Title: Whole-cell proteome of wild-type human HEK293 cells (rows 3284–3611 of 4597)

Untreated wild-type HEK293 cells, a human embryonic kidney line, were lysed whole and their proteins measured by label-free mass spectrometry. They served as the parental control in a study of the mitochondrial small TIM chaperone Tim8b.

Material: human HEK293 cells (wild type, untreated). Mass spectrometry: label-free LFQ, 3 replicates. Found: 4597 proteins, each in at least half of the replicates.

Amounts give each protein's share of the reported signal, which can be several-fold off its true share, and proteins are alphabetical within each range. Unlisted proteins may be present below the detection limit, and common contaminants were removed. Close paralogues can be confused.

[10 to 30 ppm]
{"gene": "ABCC1", "protein name": "Multidrug resistance-associated protein 1"}
{"gene": "ACAD11", "protein name": "Acyl-CoA dehydrogenase family member 11"}
{"gene": "ADD2", "protein name": "Beta-adducin"}
{"gene": "ADGRL2", "protein name": "Adhesion G protein-coupled receptor L2"}
{"gene": "AGPAT4", "protein name": "1-acyl-sn-glycerol-3-phosphate acyltransferase delta"}
{"gene": "AKT3", "protein name": "RAC-gamma serine/threonine-protein kinase"}
{"gene": "ALDH4A1", "protein name": "Delta-1-pyrroline-5-carboxylate dehydrogenase, mitochondrial"}
{"gene": "AMFR", "protein name": "E3 ubiquitin-protein ligase AMFR"}
{"gene": "ANAPC2", "protein name": "Anaphase-promoting complex subunit 2"}
{"gene": "APAF1", "protein name": "Apoptotic protease-activating factor 1"}
{"gene": "ARFGEF1", "protein name": "Brefeldin A-inhibited guanine nucleotide-exchange protein 1"}
{"gene": "ARFIP2", "protein name": "Arfaptin-2"}
{"gene": "ARID2", "protein name": "AT-rich interactive domain-containing protein 2"}
{"gene": "ARL6IP4", "protein name": "ADP-ribosylation factor-like protein 6-interacting protein 4"}
{"gene": "AS3MT", "protein name": "Arsenite methyltransferase"}
{"gene": "ASRGL1", "protein name": "Isoaspartyl peptidase/L-asparaginase"}
{"gene": "ATG16L1", "protein name": "Autophagy-related protein 16-1"}
{"gene": "ATG5", "protein name": "Autophagy protein 5"}
{"gene": "ATG9A", "protein name": "Autophagy-related protein 9A"}
{"gene": "BAIAP2", "protein name": "BAR/IMD domain-containing adapter protein 2"}
{"gene": "BAX", "protein name": "Apoptosis regulator BAX"}
{"gene": "BMI1", "protein name": "Polycomb complex protein BMI-1"}
{"gene": "BRAP", "protein name": "BRCA1-associated protein"}
{"gene": "BRD3", "protein name": "Bromodomain-containing protein 3"}
{"gene": "BRI3BP", "protein name": "BRI3-binding protein"}
{"gene": "C11orf54", "protein name": "Ester hydrolase C11orf54"}
{"gene": "C9orf78", "protein name": "Splicing factor C9orf78"}
{"gene": "CAND2", "protein name": "Cullin-associated NEDD8-dissociated protein 2"}
{"gene": "CAPN7", "protein name": "Calpain-7"}
{"gene": "CASP2", "protein name": "Caspase-2"}
{"gene": "CCDC50", "protein name": "Coiled-coil domain-containing protein 50"}
{"gene": "CCDC59", "protein name": "Thyroid transcription factor 1-associated protein 26"}
{"gene": "CD55", "protein name": "Complement decay-accelerating factor"}
{"gene": "CDK2AP1", "protein name": "Cyclin-dependent kinase 2-associated protein 1"}
{"gene": "CDK7", "protein name": "Cyclin-dependent kinase 7"}
{"gene": "CENPH", "protein name": "Centromere protein H"}
{"gene": "CEP41", "protein name": "Centrosomal protein of 41 kDa"}
{"gene": "CEP43", "protein name": "Centrosomal protein 43"}
{"gene": "CEP55", "protein name": "Centrosomal protein of 55 kDa"}
{"gene": "CEP85", "protein name": "Centrosomal protein of 85 kDa"}
{"gene": "CETN3", "protein name": "Centrin-3"}
{"gene": "CHD1L", "protein name": "Chromodomain-helicase-DNA-binding protein 1-like"}
{"gene": "CHMP1A", "protein name": "Charged multivesicular body protein 1a"}
{"gene": "CHMP4A", "protein name": "Charged multivesicular body protein 4a"}
{"gene": "CLASP1", "protein name": "CLIP-associating protein 1"}
{"gene": "CLP1", "protein name": "Polyribonucleotide 5'-hydroxyl-kinase Clp1"}
{"gene": "CMC2", "protein name": "COX assembly mitochondrial protein 2 homolog"}
{"gene": "CNOT11", "protein name": "CCR4-NOT transcription complex subunit 11"}
{"gene": "COG5", "protein name": "Conserved oligomeric Golgi complex subunit 5"}
{"gene": "COG6", "protein name": "Conserved oligomeric Golgi complex subunit 6"}
{"gene": "COMMD2", "protein name": "COMM domain-containing protein 2"}
{"gene": "COMMD8", "protein name": "COMM domain-containing protein 8"}
{"gene": "COX11", "protein name": "Cytochrome c oxidase assembly protein COX11, mitochondrial"}
{"gene": "CPSF4", "protein name": "Cleavage and polyadenylation specificity factor subunit 4"}
{"gene": "CRYZL1", "protein name": "Quinone oxidoreductase-like protein 1"}
{"gene": "CTNNAL1", "protein name": "Alpha-catulin"}
{"gene": "CTSA", "protein name": "Lysosomal protective protein"}
{"gene": "CUX1", "protein name": "Homeobox protein cut-like 1"}
{"gene": "DAD1", "protein name": "Dolichyl-diphosphooligosaccharide--protein glycosyltransferase subunit DAD1"}
{"gene": "DCTN6", "protein name": "Dynactin subunit 6"}
{"gene": "DDX55", "protein name": "ATP-dependent RNA helicase DDX55"}
{"gene": "DERA", "protein name": "Deoxyribose-phosphate aldolase"}
{"gene": "DGCR8", "protein name": "Microprocessor complex subunit DGCR8"}
{"gene": "DHCR7", "protein name": "7-dehydrocholesterol reductase"}
{"gene": "DLG3", "protein name": "Disks large homolog 3"}
{"gene": "DXO", "protein name": "Decapping and exoribonuclease protein"}
{"gene": "DYNC2H1", "protein name": "Cytoplasmic dynein 2 heavy chain 1"}
{"gene": "EDRF1", "protein name": "Erythroid differentiation-related factor 1"}
{"gene": "EEF2K", "protein name": "Eukaryotic elongation factor 2 kinase"}
{"gene": "EFNB1", "protein name": "Ephrin-B1"}
{"gene": "EGLN1", "protein name": "Egl nine homolog 1"}
{"gene": "EMC3", "protein name": "ER membrane protein complex subunit 3"}
{"gene": "EML1", "protein name": "Echinoderm microtubule-associated protein-like 1"}
{"gene": "ENPP1", "protein name": "Ectonucleotide pyrophosphatase/phosphodiesterase family member 1"}
{"gene": "ENTR1", "protein name": "Endosome-associated-trafficking regulator 1"}
{"gene": "ERAL1", "protein name": "GTPase Era, mitochondrial"}
{"gene": "ERBIN", "protein name": "Erbin"}
{"gene": "ERC1", "protein name": "ELKS/Rab6-interacting/CAST family member 1"}
{"gene": "ERGIC1", "protein name": "Endoplasmic reticulum-Golgi intermediate compartment protein 1"}
{"gene": "ERGIC3", "protein name": "Endoplasmic reticulum-Golgi intermediate compartment protein 3"}
{"gene": "ETFDH", "protein name": "Electron transfer flavoprotein-ubiquinone oxidoreductase, mitochondrial"}
{"gene": "ETHE1", "protein name": "Persulfide dioxygenase ETHE1, mitochondrial"}
{"gene": "EXD2", "protein name": "Exonuclease 3'-5' domain-containing protein 2"}
{"gene": "EXOC6", "protein name": "Exocyst complex component 6"}
{"gene": "FAM111B", "protein name": "Serine protease FAM111B"}
{"gene": "FAM169A", "protein name": "Soluble lamin-associated protein of 75 kDa"}
{"gene": "FBXO22", "protein name": "F-box only protein 22"}
{"gene": "FBXO7", "protein name": "F-box only protein 7"}
{"gene": "FKBP14", "protein name": "Peptidyl-prolyl cis-trans isomerase FKBP14"}
{"gene": "FN3KRP", "protein name": "Ketosamine-3-kinase"}
{"gene": "FSD1", "protein name": "Fibronectin type III and SPRY domain-containing protein 1"}
{"gene": "GALE", "protein name": "UDP-glucose 4-epimerase"}
{"gene": "GEMIN2", "protein name": "Gem-associated protein 2"}
{"gene": "GFM2", "protein name": "Ribosome-releasing factor 2, mitochondrial"}
{"gene": "GFUS", "protein name": "GDP-L-fucose synthase"}
{"gene": "GMNN", "protein name": "Geminin"}
{"gene": "GNA13", "protein name": "Guanine nucleotide-binding protein subunit alpha-13"}
{"gene": "GNAI1", "protein name": "Guanine nucleotide-binding protein G(i) subunit alpha-1"}
{"gene": "GOLM1", "protein name": "Golgi membrane protein 1"}
{"gene": "GPR89B/GPR89A", "protein name": "Golgi pH regulator B"}
{"gene": "GRIPAP1", "protein name": "GRIP1-associated protein 1"}
{"gene": "GRK6", "protein name": "G protein-coupled receptor kinase 6"}
{"gene": "GSE1", "protein name": "Genetic suppressor element 1"}
{"gene": "GTPBP10", "protein name": "GTP-binding protein 10"}
{"gene": "GXYLT1", "protein name": "Glucoside xylosyltransferase 1"}
{"gene": "GYG1", "protein name": "Glycogenin-1"}
{"gene": "HARS2", "protein name": "Histidine--tRNA ligase, mitochondrial"}
{"gene": "HAUS1", "protein name": "HAUS augmin-like complex subunit 1"}
{"gene": "HAUS3", "protein name": "HAUS augmin-like complex subunit 3"}
{"gene": "HECTD3", "protein name": "E3 ubiquitin-protein ligase HECTD3"}
{"gene": "HERC5", "protein name": "E3 ISG15--protein ligase HERC5"}
{"gene": "HIGD1A", "protein name": "HIG1 domain family member 1A, mitochondrial"}
{"gene": "HIGD2A", "protein name": "HIG1 domain family member 2A, mitochondrial"}
{"gene": "HINT3", "protein name": "Adenosine 5'-monophosphoramidase HINT3"}
{"gene": "HLTF", "protein name": "Helicase-like transcription factor"}
{"gene": "HMG20A", "protein name": "High mobility group protein 20A"}
{"gene": "HMGA2", "protein name": "High mobility group protein HMGI-C"}
{"gene": "HTATIP2", "protein name": "Protein HTATIP2"}
{"gene": "IFT27", "protein name": "Intraflagellar transport protein 27 homolog"}
{"gene": "IKBKG", "protein name": "NF-kappa-B essential modulator"}
{"gene": "ITCH", "protein name": "E3 ubiquitin-protein ligase Itchy homolog"}
{"gene": "KAT7", "protein name": "Histone acetyltransferase KAT7"}
{"gene": "KCTD9", "protein name": "BTB/POZ domain-containing protein KCTD9"}
{"gene": "KEAP1", "protein name": "Kelch-like ECH-associated protein 1"}
{"gene": "KIF14", "protein name": "Kinesin-like protein KIF14"}
{"gene": "KIF20A", "protein name": "Kinesin-like protein KIF20A"}
{"gene": "KYAT1", "protein name": "Kynurenine--oxoglutarate transaminase 1"}
{"gene": "L2HGDH", "protein name": "L-2-hydroxyglutarate dehydrogenase, mitochondrial"}
{"gene": "LACTB2", "protein name": "Endoribonuclease LACTB2"}
{"gene": "LAGE3", "protein name": "EKC/KEOPS complex subunit LAGE3"}
{"gene": "LCLAT1", "protein name": "Lysocardiolipin acyltransferase 1"}
{"gene": "LGALS1", "protein name": "Galectin-1"}
{"gene": "LGMN", "protein name": "Legumain"}
{"gene": "LPP", "protein name": "Lipoma-preferred partner"}
{"gene": "LYN", "protein name": "Tyrosine-protein kinase Lyn"}
{"gene": "MAD1L1", "protein name": "Mitotic spindle assembly checkpoint protein MAD1"}
{"gene": "MAIP1", "protein name": "m-AAA protease-interacting protein 1, mitochondrial"}
{"gene": "MAN2B1", "protein name": "Lysosomal alpha-mannosidase"}
{"gene": "MAP7D1", "protein name": "MAP7 domain-containing protein 1"}
{"gene": "MARK1", "protein name": "Serine/threonine-protein kinase MARK1"}
{"gene": "MEA1", "protein name": "Male-enhanced antigen 1"}
{"gene": "MED15", "protein name": "Mediator of RNA polymerase II transcription subunit 15"}
{"gene": "MED24", "protein name": "Mediator of RNA polymerase II transcription subunit 24"}
{"gene": "MIEF1", "protein name": "Mitochondrial ribosome and complex I assembly factor AltMIEF1"}
{"gene": "MIEN1", "protein name": "Migration and invasion enhancer 1"}
{"gene": "MINDY3", "protein name": "Ubiquitin carboxyl-terminal hydrolase MINDY-3"}
{"gene": "MIS18A", "protein name": "Protein Mis18-alpha"}
{"gene": "MLH1", "protein name": "DNA mismatch repair protein Mlh1"}
{"gene": "MLLT11", "protein name": "Protein AF1q"}
{"gene": "MLST8", "protein name": "Target of rapamycin complex subunit LST8"}
{"gene": "MOCS3", "protein name": "Adenylyltransferase and sulfurtransferase MOCS3"}
{"gene": "MOSPD2", "protein name": "Motile sperm domain-containing protein 2"}
{"gene": "MRPL2", "protein name": "Large ribosomal subunit protein uL2m"}
{"gene": "MRPL20", "protein name": "Large ribosomal subunit protein bL20m"}
{"gene": "MRPL32", "protein name": "Large ribosomal subunit protein bL32m"}
{"gene": "MRPS14", "protein name": "Small ribosomal subunit protein uS14m"}
{"gene": "MRPS33", "protein name": "Small ribosomal subunit protein mS33"}
{"gene": "MRRF", "protein name": "Ribosome-recycling factor, mitochondrial"}
{"gene": "MTA3", "protein name": "Metastasis-associated protein MTA3"}
{"gene": "MTCH1", "protein name": "Mitochondrial carrier homolog 1"}
{"gene": "MTRR", "protein name": "Methionine synthase reductase"}
{"gene": "MYO18A", "protein name": "Unconventional myosin-XVIIIa"}
{"gene": "NAGK", "protein name": "N-acetyl-D-glucosamine kinase"}
{"gene": "NARS2", "protein name": "Asparaginyl-tRNA synthetase"}
{"gene": "NCR3LG1", "protein name": "Natural cytotoxicity triggering receptor 3 ligand 1"}
{"gene": "NDUFB11", "protein name": "NADH dehydrogenase [ubiquinone] 1 beta subcomplex subunit 11, mitochondrial"}
{"gene": "NDUFB6", "protein name": "NADH dehydrogenase [ubiquinone] 1 beta subcomplex subunit 6"}
{"gene": "NDUFS4", "protein name": "NADH dehydrogenase [ubiquinone] iron-sulfur protein 4, mitochondrial"}
{"gene": "NDUFS6", "protein name": "NADH dehydrogenase [ubiquinone] iron-sulfur protein 6, mitochondrial"}
{"gene": "NEDD1", "protein name": "Protein NEDD1"}
{"gene": "NEDD4L", "protein name": "E3 ubiquitin-protein ligase NEDD4-like"}
{"gene": "NIBAN1", "protein name": "Protein Niban 1"}
{"gene": "NIT1", "protein name": "Deaminated glutathione amidase"}
{"gene": "NME7", "protein name": "Nucleoside diphosphate kinase homolog 7"}
{"gene": "NOM1", "protein name": "Nucleolar MIF4G domain-containing protein 1"}
{"gene": "NOTCH2", "protein name": "Neurogenic locus notch homolog protein 2"}
{"gene": "NSMCE4A", "protein name": "Non-structural maintenance of chromosomes element 4 homolog A"}
{"gene": "NT5C", "protein name": "5'(3')-deoxyribonucleotidase, cytosolic type"}
{"gene": "NUF2", "protein name": "Kinetochore protein Nuf2"}
{"gene": "NUFIP1", "protein name": "FMR1-interacting protein NUFIP1"}
{"gene": "NUP42", "protein name": "Nucleoporin NUP42"}
{"gene": "NUSAP1", "protein name": "Nucleolar and spindle-associated protein 1"}
{"gene": "OBSL1", "protein name": "Obscurin-like protein 1"}
{"gene": "PAK1", "protein name": "Serine/threonine-protein kinase PAK 1"}
{"gene": "PALLD", "protein name": "Palladin"}
{"gene": "PARD3", "protein name": "Partitioning defective 3 homolog"}
{"gene": "PDLIM7", "protein name": "PDZ and LIM domain protein 7"}
{"gene": "PEX19", "protein name": "Peroxisomal biogenesis factor 19"}
{"gene": "PHF10", "protein name": "PHD finger protein 10"}
{"gene": "PHF8", "protein name": "Histone lysine demethylase PHF8"}
{"gene": "PIGK", "protein name": "GPI-anchor transamidase"}
{"gene": "PKP2", "protein name": "Plakophilin-2"}
{"gene": "PNKP", "protein name": "Bifunctional polynucleotide phosphatase/kinase"}
{"gene": "POLD3", "protein name": "DNA polymerase delta subunit 3"}
{"gene": "POLR1F", "protein name": "DNA-directed RNA polymerase I subunit RPA43"}
{"gene": "POLR3B", "protein name": "DNA-directed RNA polymerase III subunit RPC2"}
{"gene": "POMK", "protein name": "Protein O-mannose kinase"}
{"gene": "POMP", "protein name": "Proteasome maturation protein"}
{"gene": "PPFIA1", "protein name": "Liprin-alpha-1"}
{"gene": "PPP2R2D", "protein name": "Serine/threonine-protein phosphatase 2A 55 kDa regulatory subunit B delta isoform"}
{"gene": "PPP4R1", "protein name": "Serine/threonine-protein phosphatase 4 regulatory subunit 1"}
{"gene": "PREB", "protein name": "Guanine nucleotide-exchange factor SEC12"}
{"gene": "PRKAA2", "protein name": "5'-AMP-activated protein kinase catalytic subunit alpha-2"}
{"gene": "PRKCD", "protein name": "Protein kinase C delta type"}
{"gene": "PRRC2B", "protein name": "Protein PRRC2B"}
{"gene": "PTPN23", "protein name": "Tyrosine-protein phosphatase non-receptor type 23"}
{"gene": "PURB", "protein name": "Transcriptional regulator protein Pur-beta"}
{"gene": "PYCR1", "protein name": "Pyrroline-5-carboxylate reductase 1, mitochondrial"}
{"gene": "RABL3", "protein name": "Rab-like protein 3"}
{"gene": "RAC3", "protein name": "Ras-related C3 botulinum toxin substrate 3"}
{"gene": "RBFOX1/RBFOX2/RBFOX3", "protein name": "RNA binding protein fox-1 homolog 1"}
{"gene": "RBM33", "protein name": "RNA-binding protein 33"}
{"gene": "RBMS1/RBMS3", "protein name": "RNA-binding motif, single-stranded-interacting protein 1"}
{"gene": "RER1", "protein name": "Protein RER1"}
{"gene": "RGS10", "protein name": "Regulator of G-protein signaling 10"}
{"gene": "RHOT1", "protein name": "Mitochondrial Rho GTPase 1"}
{"gene": "RIDA", "protein name": "2-iminobutanoate/2-iminopropanoate deaminase"}
{"gene": "RING1", "protein name": "E3 ubiquitin-protein ligase RING1"}
{"gene": "RIOX2", "protein name": "Ribosomal oxygenase 2"}
{"gene": "RMDN1", "protein name": "Regulator of microtubule dynamics protein 1"}
{"gene": "RNASEH2B", "protein name": "Ribonuclease H2 subunit B"}
{"gene": "RP2", "protein name": "Protein XRP2"}
{"gene": "RPP25L", "protein name": "Ribonuclease P protein subunit p25-like protein"}
{"gene": "RPTOR", "protein name": "Regulatory-associated protein of mTOR"}
{"gene": "RSF1", "protein name": "Remodeling and spacing factor 1"}
{"gene": "RTL8A/RTL8B", "protein name": "Retrotransposon Gag-like protein 8A"}
{"gene": "SACS", "protein name": "Sacsin"}
{"gene": "SAP30", "protein name": "Histone deacetylase complex subunit SAP30"}
{"gene": "SBF1", "protein name": "Myotubularin-related protein 5"}
{"gene": "SBNO1", "protein name": "Protein strawberry notch homolog 1"}
{"gene": "SCAF1", "protein name": "Splicing factor, arginine/serine-rich 19"}
{"gene": "SCAMP1", "protein name": "Secretory carrier-associated membrane protein 1"}
{"gene": "SCPEP1", "protein name": "Retinoid-inducible serine carboxypeptidase"}
{"gene": "SCRN3", "protein name": "Secernin-3"}
{"gene": "SDHC", "protein name": "Succinate dehydrogenase cytochrome b560 subunit, mitochondrial"}
{"gene": "SEL1L", "protein name": "Protein sel-1 homolog 1"}
{"gene": "SELENOF", "protein name": "Selenoprotein F"}
{"gene": "SETDB1", "protein name": "Histone-lysine N-methyltransferase SETDB1"}
{"gene": "SHCBP1", "protein name": "SHC SH2 domain-binding protein 1"}
{"gene": "SLC25A12", "protein name": "Electrogenic aspartate/glutamate antiporter SLC25A12, mitochondrial"}
{"gene": "SLC25A22", "protein name": "Mitochondrial glutamate carrier 1"}
{"gene": "SLC27A4", "protein name": "Long-chain fatty acid transport protein 4"}
{"gene": "SLC30A1", "protein name": "Proton-coupled zinc antiporter SLC30A1"}
{"gene": "SLIT2", "protein name": "Slit homolog 2 protein"}
{"gene": "SMAP2", "protein name": "Stromal membrane-associated protein 2"}
{"gene": "SMG8", "protein name": "Nonsense-mediated mRNA decay factor SMG8"}
{"gene": "SMG9", "protein name": "Nonsense-mediated mRNA decay factor SMG9"}
{"gene": "SNX4", "protein name": "Sorting nexin-4"}
{"gene": "SORBS3", "protein name": "Vinexin"}
{"gene": "SPAG7", "protein name": "Sperm-associated antigen 7"}
{"gene": "SRCAP", "protein name": "Helicase SRCAP"}
{"gene": "SSNA1", "protein name": "Microtubule nucleation factor SSNA1"}
{"gene": "STX16", "protein name": "Syntaxin-16"}
{"gene": "STX4", "protein name": "Syntaxin-4"}
{"gene": "SUGP1", "protein name": "SURP and G-patch domain-containing protein 1"}
{"gene": "SYNE2", "protein name": "Nesprin-2"}
{"gene": "TAF10", "protein name": "Transcription initiation factor TFIID subunit 10"}
{"gene": "TAF7", "protein name": "Transcription initiation factor TFIID subunit 7"}
{"gene": "TATDN1", "protein name": "Deoxyribonuclease TATDN1"}
{"gene": "TBK1", "protein name": "Serine/threonine-protein kinase TBK1"}
{"gene": "TFB2M", "protein name": "Dimethyladenosine transferase 2, mitochondrial"}
{"gene": "THG1L", "protein name": "Probable tRNA(His) guanylyltransferase"}
{"gene": "THOC7", "protein name": "THO complex subunit 7"}
{"gene": "TIMM10", "protein name": "Mitochondrial import inner membrane translocase subunit Tim10"}
{"gene": "TJP2", "protein name": "Tight junction protein 2"}
{"gene": "TMEM30A", "protein name": "Cell cycle control protein 50A"}
{"gene": "TONSL", "protein name": "Tonsoku-like protein"}
{"gene": "TOPBP1", "protein name": "DNA topoisomerase 2-binding protein 1"}
{"gene": "TRAFD1", "protein name": "TRAF-type zinc finger domain-containing protein 1"}
{"gene": "TRAPPC5", "protein name": "Trafficking protein particle complex subunit 5"}
{"gene": "TRIM27", "protein name": "Zinc finger protein RFP"}
{"gene": "TRIO", "protein name": "Triple functional domain protein"}
{"gene": "TRMT5", "protein name": "tRNA (guanine(37)-N(1))-methyltransferase"}
{"gene": "TRMU", "protein name": "Mitochondrial tRNA-specific 2-thiouridylase 1"}
{"gene": "TSPYL1", "protein name": "Testis-specific Y-encoded-like protein 1"}
{"gene": "TTC13", "protein name": "Tetratricopeptide repeat protein 13"}
{"gene": "TTC38", "protein name": "Tetratricopeptide repeat protein 38"}
{"gene": "TUBGCP4", "protein name": "Gamma-tubulin complex component 4"}
{"gene": "TXNDC15", "protein name": "Thioredoxin domain-containing protein 15"}
{"gene": "TYSND1", "protein name": "Peroxisomal leader peptide-processing protease"}
{"gene": "UBE2H", "protein name": "Ubiquitin-conjugating enzyme E2 H"}
{"gene": "UBE2Q1", "protein name": "Ubiquitin-conjugating enzyme E2 Q1"}
{"gene": "UBL5", "protein name": "Ubiquitin-like protein 5"}
{"gene": "UBR1", "protein name": "E3 ubiquitin-protein ligase UBR1"}
{"gene": "UFSP2", "protein name": "Ufm1-specific protease 2"}
{"gene": "UGT8", "protein name": "2-hydroxyacylsphingosine 1-beta-galactosyltransferase"}
{"gene": "ULK3", "protein name": "Serine/threonine-protein kinase ULK3"}
{"gene": "UNC119", "protein name": "Protein unc-119 homolog A"}
{"gene": "USP19", "protein name": "Ubiquitin carboxyl-terminal hydrolase 19"}
{"gene": "VCPIP1", "protein name": "Deubiquitinating protein VCPIP1"}
{"gene": "VKORC1L1", "protein name": "Vitamin K epoxide reductase complex subunit 1-like protein 1"}
{"gene": "VPS18", "protein name": "Vacuolar protein sorting-associated protein 18 homolog"}
{"gene": "VPS26B", "protein name": "Vacuolar protein sorting-associated protein 26B"}
{"gene": "VPS33B", "protein name": "Vacuolar protein sorting-associated protein 33B"}
{"gene": "VPS50", "protein name": "Syndetin"}
{"gene": "WASHC2C", "protein name": "WASH complex subunit 2C"}
{"gene": "WASHC5", "protein name": "WASH complex subunit 5"}
{"gene": "WDR33", "protein name": "pre-mRNA 3' end processing protein WDR33"}
{"gene": "WDR45B", "protein name": "WD repeat domain phosphoinositide-interacting protein 3"}
{"gene": "WDR55", "protein name": "WD repeat-containing protein 55"}
{"gene": "WIZ", "protein name": "Protein Wiz"}
{"gene": "WLS", "protein name": "Protein wntless homolog"}
{"gene": "WRAP53", "protein name": "Telomerase Cajal body protein 1"}
{"gene": "XPNPEP3", "protein name": "Xaa-Pro aminopeptidase 3"}
{"gene": "XPO4", "protein name": "Exportin-4"}
{"gene": "YJU2", "protein name": "Splicing factor YJU2"}
{"gene": "YOD1", "protein name": "Ubiquitin thioesterase OTU1"}
{"gene": "ZC3H13", "protein name": "Zinc finger CCCH domain-containing protein 13"}
{"gene": "ZC3H7B", "protein name": "Zinc finger CCCH domain-containing protein 7B"}
{"gene": "ZNF460", "protein name": "Zinc finger protein 460"}
{"gene": "ZNF787", "protein name": "Zinc finger protein 787"}
{"gene": "ZNHIT6", "protein name": "Box C/D snoRNA protein 1"}

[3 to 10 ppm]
{"gene": "ABHD14B", "name": "Putative protein-lysine deacylase ABHD14B"}
{"gene": "ACOT8", "name": "Acyl-coenzyme A thioesterase 8"}
{"gene": "APIP", "name": "Methylthioribulose-1-phosphate dehydratase"}
{"gene": "DDB2", "name": "DNA damage-binding protein 2"}
{"gene": "DNAJC21", "name": "DnaJ homolog subfamily C member 21"}
{"gene": "DPF2", "name": "Zinc finger protein ubi-d4"}
{"gene": "DTD1", "name": "D-aminoacyl-tRNA deacylase 1"}
{"gene": "GTF2E2", "name": "Transcription initiation factor IIE subunit beta"}
{"gene": "KIF13B", "name": "Kinesin-like protein KIF13B"}
{"gene": "KLHDC4", "name": "Kelch domain-containing protein 4"}
{"gene": "LMF2", "name": "Lipase maturation factor 2"}
{"gene": "RABIF", "name": "Guanine nucleotide exchange factor MSS4"}
{"gene": "SEPHS2", "name": "Selenide, water dikinase 2"}
{"gene": "SLTM", "name": "SAFB-like transcription modulator"}
{"gene": "STEAP3", "name": "Metalloreductase STEAP3"}
{"gene": "VARS2", "name": "Valine--tRNA ligase, mitochondrial"}